Title: ATP2B3 (Calcium-transporting ATPase) in Bos taurus

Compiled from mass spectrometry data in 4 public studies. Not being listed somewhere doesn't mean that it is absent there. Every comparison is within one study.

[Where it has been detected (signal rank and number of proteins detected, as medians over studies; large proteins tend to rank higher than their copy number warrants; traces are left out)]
* cerebral cortex	no. 530 of 1200 (1 study)
* arcuate nucleus	no. 1300 of 4300 (1 study)
* kidney	no. 3600 of 5200 (1 study)

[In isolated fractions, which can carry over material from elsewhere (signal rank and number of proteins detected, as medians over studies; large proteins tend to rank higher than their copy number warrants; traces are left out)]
* rod outer segments, membranes	no. 580 of 2900 (1 study)